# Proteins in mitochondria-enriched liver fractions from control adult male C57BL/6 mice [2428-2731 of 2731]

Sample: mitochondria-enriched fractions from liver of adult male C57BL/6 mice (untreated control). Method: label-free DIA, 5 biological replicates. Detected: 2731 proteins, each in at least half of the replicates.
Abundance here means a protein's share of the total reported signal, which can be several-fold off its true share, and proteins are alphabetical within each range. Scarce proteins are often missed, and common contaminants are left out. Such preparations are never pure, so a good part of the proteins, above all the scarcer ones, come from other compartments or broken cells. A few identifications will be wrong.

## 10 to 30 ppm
• Ankzf1 tRNA endonuclease ANKZF1 [annotated in: cytoplasm]
• Arl8a ADP-ribosylation factor-like protein 8A [annotated in: late endosome membrane and lysosome]
• Dag1 Dystroglycan 1 [annotated in: secreted and extracellular space]
• Dctn1 Dynactin subunit 1 [annotated in: cytoplasm and cytoskeleton]
• Elmod2 ELMO domain-containing protein 2
• Eloc Elongin-C [annotated in: nucleus]
• Gjb1 Gap junction beta-1 protein [annotated in: cell membrane and cell junction]
• H1-5 Histone H1.5 [annotated in: nucleus and chromosome]
• Lrrc47 Leucine-rich repeat-containing protein 47
• Lta4h Leukotriene A-4 hydrolase [annotated in: cytoplasm]
• Mrpl55 Large ribosomal subunit protein mL55 [annotated in: mitochondrion]
• Mrps11 Small ribosomal subunit protein uS11m [annotated in: mitochondrion]
• Mrps18b Small ribosomal subunit protein mS40 [annotated in: mitochondrion]
• Mul1 Mitochondrial ubiquitin ligase activator of NFKB 1 [annotated in: mitochondrion and peroxisome]
• Myo1e Unconventional myosin-Ie [annotated in: cytoplasm and cell junction]
• Nap1l4 Nucleosome assembly protein 1-like 4 [annotated in: nucleus and cytoplasm]
• Nono Non-POU domain-containing octamer-binding protein [annotated in: nucleus and nucleolus]
• Nudt2 Bis(5'-nucleosyl)-tetraphosphatase [asymmetrical]
• Osbpl2 Oxysterol-binding protein-related protein 2 [annotated in: cytoplasm and cytosol]
• Pcmt1 Protein-L-isoaspartate(D-aspartate) O-methyltransferase [annotated in: cytoplasm and cytosol]
• Pdap1 28 kDa heat- and acid-stable phosphoprotein
• Psmd4 26S proteasome non-ATPase regulatory subunit 4
• Ralb Ras-related protein Ral-B [annotated in: cell membrane and midbody]
• Rdh13 Retinol dehydrogenase 13 [annotated in: mitochondrion]
• RtcA RNA 3'-terminal phosphate cyclase [annotated in: nucleus and nucleoplasm]
• Serpinb6 Serpin B6 [annotated in: cytoplasm]
• Sirt2 NAD-dependent protein deacetylase sirtuin-2 [annotated in: nucleus and cytoplasm]
• Slc4a4 Electrogenic sodium bicarbonate cotransporter 1 [annotated in: basolateral cell membrane and cell membrane]
• Slco2b1 Solute carrier organic anion transporter family member 2B1 [annotated in: cell membrane and basal cell membrane]
• Spta1 Spectrin alpha chain, erythrocytic 1 [annotated in: cytoplasm and cytoskeleton]
• Srsf6 Serine/arginine-rich splicing factor 6 [annotated in: nucleus]
• Ssb Lupus La protein homolog [annotated in: nucleus]
• Tcf25 Ribosome quality control complex subunit TCF25 [annotated in: nucleus and cytoplasm]
• Tpp2 Tripeptidyl-peptidase 2 [annotated in: cytoplasm and nucleus]
• Uqcc1 Ubiquinol-cytochrome c reductase complex assembly factor 1 [annotated in: mitochondrion and cytoplasmic vesicle]
• Vps11 Vacuolar protein sorting-associated protein 11 homolog [annotated in: late endosome membrane and lysosome]

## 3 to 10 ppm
• A1bg Alpha-1B-glycoprotein [annotated in: secreted]
• Aars2 Alanine--tRNA ligase, mitochondrial [annotated in: mitochondrion]
• Abcc9 ATP-binding cassette sub-family C member 9 [annotated in: membrane]
• Abcd4 Lysosomal cobalamin transporter ABCD4 [annotated in: endoplasmic reticulum and lysosome]
• Acmsd 2-amino-3-carboxymuconate-6-semialdehyde decarboxylase
• Acot1 Acyl-coenzyme A thioesterase 1 [annotated in: cytoplasm and cytosol]
• Adsl Adenylosuccinate lyase
• Adtrp Androgen-dependent TFPI-regulating protein [annotated in: cell membrane]
• Afmid Kynurenine formamidase [annotated in: cytoplasm and cytosol]
• Agpat5 1-acyl-sn-glycerol-3-phosphate acyltransferase epsilon [annotated in: endoplasmic reticulum and nucleus]
• Aig1 Androgen-induced gene 1 protein [annotated in: cell membrane]
• Alg3 Dol-P-Man:Man(5)GlcNAc(2)-PP-Dol alpha-1,3-mannosyltransferase [annotated in: endoplasmic reticulum]
• Anp32e Acidic leucine-rich nuclear phosphoprotein 32 family member E [annotated in: cytoplasm and nucleus]
• Aprt Adenine phosphoribosyltransferase [annotated in: cytoplasm]
• Ascc2 Activating signal cointegrator 1 complex subunit 2 [annotated in: nucleus]
• Ascc3 Activating signal cointegrator 1 complex subunit 3 [annotated in: nucleus and cytoplasm]
• Atg3 Ubiquitin-like-conjugating enzyme ATG3 [annotated in: cytoplasm]
• Atpaf1 ATP synthase mitochondrial F1 complex assembly factor 1 [annotated in: mitochondrion]
• B4galnt1 Beta-1,4 N-acetylgalactosaminyltransferase 1 [annotated in: Golgi]
• Banf1 Barrier-to-autointegration factor [annotated in: nucleus and chromosome]
• Bco2 Carotenoid-cleaving dioxygenase, mitochondrial [annotated in: mitochondrion]
• Bgn Biglycan [annotated in: secreted and extracellular space]
• Bola1 BolA-like protein 1 [annotated in: mitochondrion]
• Bub3 Mitotic checkpoint protein BUB3 [annotated in: nucleus and chromosome]
• C1rb/C1ra Complement C1r-B subcomponent [annotated in: secreted and cell surface]
• C2cd2 C2 domain-containing protein 2 [annotated in: membrane]
• Cab39 Calcium-binding protein 39 [annotated in: cytoplasm]
• Capn1 Calpain-1 catalytic subunit [annotated in: cytoplasm and cell membrane]
• Capn2 Calpain-2 catalytic subunit [annotated in: cytoplasm and cell membrane]
• Cask Peripheral plasma membrane protein CASK [annotated in: nucleus and cytoplasm]
• Ccdc90b Coiled-coil domain-containing protein 90B, mitochondrial [annotated in: mitochondrion]
• Cd82 CD82 antigen [annotated in: cell membrane and cytoplasmic vesicle]
• Cdc42bpb Serine/threonine-protein kinase MRCK beta [annotated in: cytoplasm and cell membrane]
• Ceacam1 Cell adhesion molecule CEACAM1 [annotated in: cell membrane and lateral cell membrane]
• Ckap5 Cytoskeleton-associated protein 5 [annotated in: cytoplasm and cytoskeleton]
• Cmah Cytidine monophosphate-N-acetylneuraminic acid hydroxylase [annotated in: cytoplasm and endoplasmic reticulum]
• Cnp 2',3'-cyclic-nucleotide 3'-phosphodiesterase [annotated in: membrane and melanosome]
• Cnpy4 Protein canopy homolog 4 [annotated in: secreted]
• Cops4 COP9 signalosome complex subunit 4 [annotated in: cytoplasm and nucleus]
• Cops5 COP9 signalosome complex subunit 5 [annotated in: cytoplasm and cytosol]
• Coq10b Coenzyme Q-binding protein COQ10 homolog B, mitochondrial [annotated in: mitochondrion]
• Coq5 2-methoxy-6-polyprenyl-1,4-benzoquinol methylase, mitochondrial [annotated in: mitochondrion]
• Coro1a Coronin-1A [annotated in: cytoplasm and cytoskeleton]
• Cox7a2l Cytochrome c oxidase subunit 7A2-like, mitochondrial [annotated in: mitochondrion]
• Cpn1 Carboxypeptidase N catalytic chain [annotated in: secreted and extracellular space]
• Cpped1 Serine/threonine-protein phosphatase CPPED1 [annotated in: cytoplasm]
• Cpt1b Carnitine O-palmitoyltransferase 1, muscle isoform [annotated in: mitochondrion]
• Crkl Crk-like protein
• Crygn Gamma-crystallin N
• Cryzl1 Quinone oxidoreductase-like protein 1 [annotated in: early endosome]
• Dcn Decorin [annotated in: secreted and extracellular space]
• Dcun1d1 DCN1-like protein 1 [annotated in: nucleus and cytoplasm]
• Ddo D-aspartate oxidase [annotated in: peroxisome and cytoplasm]
• Dhx9 ATP-dependent RNA helicase A [annotated in: nucleus and nucleoplasm]
• Dipk2a Divergent protein kinase domain 2A [annotated in: Golgi and cytoplasmic vesicle]
• Dmd Dystrophin [annotated in: cell membrane and sarcolemma]
• Dnajc22 DnaJ homolog subfamily C member 22 [annotated in: membrane]
• Dsp Desmoplakin [annotated in: cell junction and desmosome]
• Dync1i2 Cytoplasmic dynein 1 intermediate chain 2 [annotated in: cytoplasm and cytoskeleton]
• Eea1 Early endosome antigen 1 [annotated in: cytoplasm and early endosome membrane]
• Eif4g3 Eukaryotic translation initiation factor 4 gamma 3
• Eif5b Eukaryotic translation initiation factor 5B [annotated in: cytoplasm]
• Emd Emerin [annotated in: nucleus]
• Enpp1 Ectonucleotide pyrophosphatase/phosphodiesterase family member 1 [annotated in: cell membrane and basolateral cell membrane]
• Enpp3 Ectonucleotide pyrophosphatase/phosphodiesterase family member 3 [annotated in: cell membrane and apical cell membrane]
• Epb41 Protein 4.1 [annotated in: nucleus and cytoplasm]
• Exoc2 Exocyst complex component 2 [annotated in: midbody and midbody ring]
• F12 Coagulation factor XII [annotated in: secreted]
• F5 Coagulation factor V [annotated in: secreted]
• F9 Coagulation factor IX [annotated in: secreted]
• Fam234a Protein FAM234A [annotated in: membrane]
• Fam3c Protein FAM3C [annotated in: secreted and cytoplasmic vesicle]
• Fastkd2 FAST kinase domain-containing protein 2, mitochondrial [annotated in: mitochondrion]
• Fbxo6 F-box only protein 6 [annotated in: cytoplasm]
• Fcgr2 Low affinity immunoglobulin gamma Fc region receptor II [annotated in: cell membrane and cytoplasm]
• Fdx2 Ferredoxin-2, mitochondrial [annotated in: mitochondrion]
• Fhit Bis(5'-adenosyl)-triphosphatase [annotated in: cytoplasm and nucleus]
• Gba2 Non-lysosomal glucosylceramidase [annotated in: endoplasmic reticulum and Golgi]
• Gmppb Mannose-1-phosphate guanylyltransferase catalytic subunit beta [annotated in: cytoplasm]
• Golim4 Golgi integral membrane protein 4 [annotated in: Golgi and endosome membrane]
• Golph3 Golgi phosphoprotein 3 [annotated in: Golgi and mitochondrion]
• Golt1b Vesicle transport protein GOT1B [annotated in: Golgi]
• Gpat3 Glycerol-3-phosphate acyltransferase 3 [annotated in: endoplasmic reticulum]
• Gphn Gephyrin [annotated in: postsynaptic cell membrane and cell membrane]
• Grb7 Growth factor receptor-bound protein 7 [annotated in: cytoplasm and cell projection]
• Grsf1 G-rich sequence factor 1 [annotated in: mitochondrion]
• Gsdmd Gasdermin-D [annotated in: cytoplasm and cytosol]
• Gspt1 Eukaryotic peptide chain release factor GTP-binding subunit ERF3A
• H1-0 Histone H1.0 [annotated in: nucleus and chromosome]
• H2-Aa H-2 class II histocompatibility antigen, A-B alpha chain [annotated in: membrane]
• H2-Ab1 H-2 class II histocompatibility antigen, A beta chain [annotated in: membrane]
• H2ac21 Histone H2A type 2-B [annotated in: nucleus and chromosome]
• Habp4 Intracellular hyaluronan-binding protein 4 [annotated in: nucleus and cytoplasm]
• Hdgf Hepatoma-derived growth factor [annotated in: nucleus and cytoplasm]
• Hmgb2 High mobility group protein B2 [annotated in: nucleus and chromosome]
• Hmgcr 3-hydroxy-3-methylglutaryl-coenzyme A reductase [annotated in: endoplasmic reticulum and peroxisome]
• Hmox1 Heme oxygenase 1 [annotated in: endoplasmic reticulum]
• Hnrnpa1 Heterogeneous nuclear ribonucleoprotein A1 [annotated in: nucleus and cytoplasm]
• Hnrnph1 Heterogeneous nuclear ribonucleoprotein H [annotated in: nucleus and nucleoplasm]
• Hnrnpl Heterogeneous nuclear ribonucleoprotein L [annotated in: nucleus and nucleoplasm]
• Hnrnpll Heterogeneous nuclear ribonucleoprotein L-like
• Hpgd 15-hydroxyprostaglandin dehydrogenase [NAD(+)] [annotated in: cytoplasm]
• Hsdl1 Inactive hydroxysteroid dehydrogenase-like protein 1 [annotated in: mitochondrion]
• Hspb1 Heat shock protein beta-1 [annotated in: cytoplasm and nucleus]
• Hyal1 Hyaluronidase-1 [annotated in: secreted and lysosome]
• Ilf2 Interleukin enhancer-binding factor 2 [annotated in: nucleus and nucleolus]
• Inf2 Inverted formin-2 [annotated in: cytoplasm and perinuclear region]
• Itga5 Integrin alpha-5 [annotated in: cell membrane and cell junction]
• Itgb2 Integrin beta-2 [annotated in: cell membrane and membrane raft]
• Itih3 Inter-alpha-trypsin inhibitor heavy chain H3 [annotated in: secreted]
• Itpr1 Inositol 1,4,5-trisphosphate-gated calcium channel ITPR1 [annotated in: endoplasmic reticulum and cytoplasmic vesicle]
• Itpr2 Inositol 1,4,5-trisphosphate-gated calcium channel ITPR2 [annotated in: endoplasmic reticulum and cytoplasmic vesicle]
• Jup Junction plakoglobin [annotated in: cell junction and adherens junction]
• Kctd12 BTB/POZ domain-containing protein KCTD12 [annotated in: presynaptic cell membrane and postsynaptic cell membrane]
• Kdelr2 ER lumen protein-retaining receptor 2 [annotated in: endoplasmic reticulum and Golgi]
• Lamb1 Laminin subunit beta-1 [annotated in: secreted and extracellular space]
• Ldlr Low-density lipoprotein receptor [annotated in: cell membrane and membrane]
• Lgals1 Galectin-1 [annotated in: secreted and extracellular space]
• Lgals3 Galectin-3 [annotated in: cytoplasm and nucleus]
• Lias Lipoyl synthase, mitochondrial [annotated in: mitochondrion]
• Lima1 LIM domain and actin-binding protein 1 [annotated in: cytoplasm and cell junction]
• Macroh2a1 Core histone macro-H2A.1 [annotated in: nucleus and chromosome]
• Map4 Microtubule-associated protein 4 [annotated in: cytoplasm and cytoskeleton]
• Mapk3 Mitogen-activated protein kinase 3 [annotated in: cytoplasm and nucleus]
• Mapre1 Microtubule-associated protein RP/EB family member 1 [annotated in: cytoplasm and cytoskeleton]
• Mapre3 Microtubule-associated protein RP/EB family member 3 [annotated in: cytoplasm and cytoskeleton]
• Masp1 Mannan-binding lectin serine protease 1 [annotated in: secreted]
• Matr3 Matrin-3 [annotated in: nucleus]
• Mcur1 Mitochondrial calcium uniporter regulator 1 [annotated in: mitochondrion]
• Mff Mitochondrial fission factor [annotated in: mitochondrion and peroxisome]
• Mgat1 Alpha-1,3-mannosyl-glycoprotein 2-beta-N-acetylglucosaminyltransferase [annotated in: Golgi and cytoplasm]
• Micos10 MICOS complex subunit Mic10 [annotated in: mitochondrion]
• Mpo Myeloperoxidase [annotated in: lysosome]
• Mpv17l Mpv17-like protein [annotated in: peroxisome and cytoplasm]
• Mrpl3 Large ribosomal subunit protein uL3m [annotated in: mitochondrion]
• Mrpl32 Large ribosomal subunit protein bL32m [annotated in: mitochondrion]
• Mrpl48 Large ribosomal subunit protein mL48 [annotated in: mitochondrion]
• Mthfs 5-formyltetrahydrofolate cyclo-ligase [annotated in: cytoplasm]
• Myo18a Unconventional myosin-XVIIIa [annotated in: Golgi and cytoplasm]
• Myorg Myogenesis-regulating glycosidase [annotated in: nucleus and endoplasmic reticulum]
• Ndufaf5 Arginine-hydroxylase NDUFAF5, mitochondrial [annotated in: mitochondrion]
• Ndufaf6 NADH dehydrogenase (ubiquinone) complex I, assembly factor 6 [annotated in: mitochondrion]
• Nedd4 E3 ubiquitin-protein ligase NEDD4 [annotated in: cytoplasm and nucleus]
• Nipsnap2 Protein NipSnap homolog 2 [annotated in: mitochondrion and cytoplasm]
• Nmnat3 Nicotinamide/nicotinic acid mononucleotide adenylyltransferase 3 [annotated in: mitochondrion]
• Npepl1 Probable aminopeptidase NPEPL1
• Nsfl1c NSFL1 cofactor p47 [annotated in: nucleus and Golgi]
• Nudt21 Cleavage and polyadenylation specificity factor subunit 5 [annotated in: nucleus and cytoplasm]
• Ormdl2 ORM1-like protein 2 [annotated in: endoplasmic reticulum]
• Osbp Oxysterol-binding protein 1 [annotated in: cytoplasm and cytosol]
• Oxct1 Succinyl-CoA:3-ketoacid coenzyme A transferase 1, mitochondrial [annotated in: mitochondrion]
• P01843 Ig lambda-1 chain C region
• P4ha1 Prolyl 4-hydroxylase subunit alpha-1 [annotated in: endoplasmic reticulum]
• Pars2 Probable proline--tRNA ligase, mitochondrial [annotated in: mitochondrion]
• Pepd Xaa-Pro dipeptidase
• Phkg2 Phosphorylase b kinase gamma catalytic chain, liver/testis isoform
• Phyhd1 Phytanoyl-CoA dioxygenase domain-containing protein 1
• Pik3r1 Phosphatidylinositol 3-kinase regulatory subunit alpha
• Pik3r4 Phosphoinositide 3-kinase regulatory subunit 4 [annotated in: late endosome and cytoplasmic vesicle]
• Pitpna Phosphatidylinositol transfer protein alpha isoform [annotated in: cytoplasm and nucleus]
• Pitpnb Phosphatidylinositol transfer protein beta isoform [annotated in: Golgi and endoplasmic reticulum]
• Plscr1 Phospholipid scramblase 1 [annotated in: cell membrane and nucleus]
• Pnpla7 Patatin-like phospholipase domain-containing protein 7 [annotated in: endoplasmic reticulum and lipid droplet]
• Poglut3 Protein O-glucosyltransferase 3 [annotated in: endoplasmic reticulum]
• Ppm1b Protein phosphatase 1B [annotated in: cytoplasm and cytosol]
• Ppp1r21 Protein phosphatase 1 regulatory subunit 21 [annotated in: early endosome]
• Ppp1r7 Protein phosphatase 1 regulatory subunit 7 [annotated in: nucleus]
• Prkar1a cAMP-dependent protein kinase type I-alpha regulatory subunit [annotated in: cell membrane]
• Psmd5 26S proteasome non-ATPase regulatory subunit 5
• Qsox1 Sulfhydryl oxidase 1 [annotated in: Golgi and secreted]
• Rars2 Probable arginine--tRNA ligase, mitochondrial [annotated in: mitochondrion]
• Rbbp9 Serine hydrolase RBBP9
• Rbm39 RNA-binding protein 39 [annotated in: nucleus]
• Rnpep Aminopeptidase B [annotated in: secreted]
• Rpusd3 Mitochondrial mRNA pseudouridine synthase Rpusd3 [annotated in: mitochondrion]
• Saa2 Serum amyloid A-2 protein [annotated in: secreted]
• Sars1 Serine--tRNA ligase, cytoplasmic [annotated in: cytoplasm and nucleus]
• Saysd1 SAYSvFN domain-containing protein 1 [annotated in: endoplasmic reticulum and cytoplasmic vesicle membrane]
• Sccpdh Saccharopine dehydrogenase-like oxidoreductase
• Sdhaf2 Succinate dehydrogenase assembly factor 2, mitochondrial [annotated in: mitochondrion]
• Sec16a Protein transport protein Sec16A [annotated in: endoplasmic reticulum and Golgi]
• Sec16b Protein transport protein Sec16B [annotated in: endoplasmic reticulum and Golgi]
• Sec23ip SEC23-interacting protein [annotated in: cytoplasmic vesicle and copii-coated vesicle membrane]
• Selenoi Ethanolaminephosphotransferase 1 [annotated in: endoplasmic reticulum]
• Serbp1 SERPINE1 mRNA-binding protein 1 [annotated in: cytoplasm and nucleus]
• Serpina6 Corticosteroid-binding globulin [annotated in: secreted]
• Serpinb1a Leukocyte elastase inhibitor A [annotated in: secreted and cytoplasm]
• Sfpq Splicing factor, proline- and glutamine-rich [annotated in: nucleus and cytoplasm]
• Slc25a24 Mitochondrial adenyl nucleotide antiporter SLC25A24 [annotated in: mitochondrion]
• Slc25a32 Solute carrier family 25 member 32 [annotated in: mitochondrion]
• Slc25a35 Solute carrier family 25 member 35 [annotated in: mitochondrion]
• Slc27a1 Long-chain fatty acid transport protein 1 [annotated in: cell membrane and mitochondrion]
• Slc2a9 Solute carrier family 2, facilitated glucose transporter member 9 [annotated in: basolateral cell membrane and apical cell membrane]
• Slc30a9 Proton-coupled zinc antiporter SLC30A9, mitochondrial [annotated in: mitochondrion and nucleus]
• Slc31a1 High affinity copper uptake protein 1 [annotated in: cell membrane and early endosome membrane]
• Slc8b1 Mitochondrial sodium/calcium exchanger protein [annotated in: mitochondrion and cell membrane]
• Snrpa U1 small nuclear ribonucleoprotein A [annotated in: nucleus]
• Snrpd1 Small nuclear ribonucleoprotein Sm D1 [annotated in: cytoplasm and cytosol]
• Spns1 Protein spinster homolog 1 [annotated in: lysosome]
• Sptlc2 Serine palmitoyltransferase 2 [annotated in: endoplasmic reticulum]
• Srsf5 Serine/arginine-rich splicing factor 5 [annotated in: nucleus]
• Stam Signal transducing adapter molecule 1 [annotated in: cytoplasm and early endosome membrane]
• Stard3 StAR-related lipid transfer protein 3 [annotated in: late endosome membrane]
• Stat1 Signal transducer and activator of transcription 1 [annotated in: cytoplasm and nucleus]
• Stx4 Syntaxin-4 [annotated in: cell membrane and cell projection]
• Sugt1 Protein SGT1 homolog [annotated in: cytoplasm and nucleus]
• Sumf2 Inactive C-alpha-formylglycine-generating enzyme 2 [annotated in: endoplasmic reticulum]
• Tbcel Tubulin-specific chaperone cofactor E-like protein [annotated in: cytoplasm and cytoskeleton]
• TCAIM T-cell activation inhibitor, mitochondrial [annotated in: mitochondrion]
• Tmem177 Transmembrane protein 177 [annotated in: mitochondrion]
• Tmem208 Transmembrane protein 208 [annotated in: endoplasmic reticulum]
• Top3b DNA topoisomerase 3-beta-1
• Trmu Mitochondrial tRNA-specific 2-thiouridylase 1 [annotated in: mitochondrion]
• Trnt1 CCA tRNA nucleotidyltransferase 1, mitochondrial [annotated in: mitochondrion and cytoplasm]
• Tsnax Translin-associated protein X [annotated in: cytoplasm and perinuclear region]
• Tstd3 Thiosulfate sulfurtransferase/rhodanese-like domain-containing protein 3
• Ttc19 Tetratricopeptide repeat protein 19, mitochondrial [annotated in: mitochondrion]
• Tut7 Terminal uridylyltransferase 7 [annotated in: cytoplasm]
• Txlna Alpha-taxilin
• U2af1 Splicing factor U2AF 35 kDa subunit [annotated in: nucleus]
• Uap1 UDP-N-acetylhexosamine pyrophosphorylase [annotated in: cytoplasm and cytosol]
• Ube2k Ubiquitin-conjugating enzyme E2 K [annotated in: cytoplasm]
• Unc93b1 Protein unc-93 homolog B1 [annotated in: endoplasmic reticulum and endosome]
• Uqcc5 Ubiquinol-cytochrome c reductase complex assembly factor 5 [annotated in: mitochondrion]
• Usp30 Ubiquitin carboxyl-terminal hydrolase 30 [annotated in: mitochondrion]
• Usp4 Ubiquitin carboxyl-terminal hydrolase 4 [annotated in: cytoplasm and nucleus]
• Vps13c Intermembrane lipid transfer protein VPS13C [annotated in: mitochondrion and lipid droplet]
• Vps26b Vacuolar protein sorting-associated protein 26B [annotated in: cytoplasm and membrane]
• Vps35l VPS35 endosomal protein-sorting factor-like [annotated in: membrane and endosome]
• Vps39 Vam6/Vps39-like protein [annotated in: cytoplasm and lysosome]
• Washc4 WASH complex subunit 4 [annotated in: early endosome]
• Washc5 WASH complex subunit 5 [annotated in: cytoplasm and cytosol]
• Wfs1 Wolframin [annotated in: endoplasmic reticulum and cytoplasmic vesicle]
• Yipf3 Protein YIPF3 [annotated in: cell membrane and Golgi]
• Yipf4 Protein YIPF4 [annotated in: Golgi]
• Zfyve1 Zinc finger FYVE domain-containing protein 1 [annotated in: Golgi and endoplasmic reticulum]

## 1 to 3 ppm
• B3gat3 Galactosylgalactosylxylosylprotein 3-beta-glucuronosyltransferase 3 [annotated in: Golgi]
• Card19 Caspase recruitment domain-containing protein 19 [annotated in: endoplasmic reticulum and mitochondrion]
• Ccdc25 Coiled-coil domain-containing protein 25 [annotated in: cell membrane and endomembrane system]
• Chia Acidic mammalian chitinase [annotated in: secreted and cytoplasm]
• Ckm Creatine kinase M-type [annotated in: cytoplasm]
• Cmas N-acylneuraminate cytidylyltransferase [annotated in: nucleus]
• Col6a1 Collagen alpha-1(VI) chain [annotated in: secreted and extracellular space]
• Dysf Dysferlin [annotated in: cell membrane and sarcolemma]
• Epx Eosinophil peroxidase [annotated in: cytoplasmic granule]
• Golga5 Golgin subfamily A member 5 [annotated in: Golgi]
• Gorasp2 Golgi reassembly-stacking protein 2 [annotated in: Golgi and endoplasmic reticulum]
• Hmbs Porphobilinogen deaminase [annotated in: cytoplasm and cytosol]
• Mars2 Methionine--tRNA ligase, mitochondrial [annotated in: mitochondrion]
• Mrps18a Large ribosomal subunit protein mL66 [annotated in: mitochondrion]
• Ndst1 Bifunctional heparan sulfate N-deacetylase/N-sulfotransferase 1 [annotated in: Golgi]
• Nnmt Nicotinamide N-methyltransferase [annotated in: cytoplasm]
• Nt5dc3 5'-nucleotidase domain-containing protein 3
• Nubpl Iron-sulfur cluster transfer protein NUBPL [annotated in: mitochondrion]
• Nup155 Nuclear pore complex protein Nup155 [annotated in: nucleus and nuclear pore complex]
• Pde12 2',5'-phosphodiesterase 12 [annotated in: mitochondrion]
• Ppp2r5a Serine/threonine-protein phosphatase 2A 56 kDa regulatory subunit alpha isoform [annotated in: cytoplasm and nucleus]
• Ptms Parathymosin
• Rnf121 E3 ubiquitin ligase Rnf121 [annotated in: endoplasmic reticulum]
• Slc25a46 Mitochondrial outer membrane protein SLC25A46 [annotated in: mitochondrion]
• Slc3a1 Amino acid transporter heavy chain SLC3A1 [annotated in: cell membrane and apical cell membrane]
• Snrpd2 Small nuclear ribonucleoprotein Sm D2 [annotated in: cytoplasm and cytosol]
• Sun2 SUN domain-containing protein 2 [annotated in: nucleus and endosome membrane]
• Tgoln1 Trans-Golgi network integral membrane protein 1 [annotated in: cell membrane and Golgi]
• Tm9sf1 Transmembrane 9 superfamily member 1 [annotated in: lysosome and cytoplasmic vesicle]
• Tmem143 Transmembrane protein 143 [annotated in: membrane]

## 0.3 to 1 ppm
• Ipo7 Importin-7 [annotated in: cytoplasm and nucleus]
• Sptb Spectrin beta chain, erythrocytic [annotated in: cytoplasm and cytoskeleton]